Homo sapiens ZNF718 (Zinc finger protein 718)

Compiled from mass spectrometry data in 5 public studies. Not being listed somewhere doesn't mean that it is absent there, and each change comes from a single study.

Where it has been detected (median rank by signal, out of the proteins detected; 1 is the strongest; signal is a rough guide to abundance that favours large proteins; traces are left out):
NT2-D1 cells [no. 850 of 5000 (1 study)]
T47D cells [no. 3100 of 5900 (1 study)]
SH-SY5Y cells [no. 5500 of 9400 (1 study)]
Merkel cell carcinoma xenograft tumor (Homo sapiens with Mus musculus) [no. 7200 of 11000 (1 study)]

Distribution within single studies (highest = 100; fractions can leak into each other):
REH cells 100, P12-ICHIKAWA cells 56, Kasumi-9 cells 51, 697 cells 50, down to SUP-B15 cells 14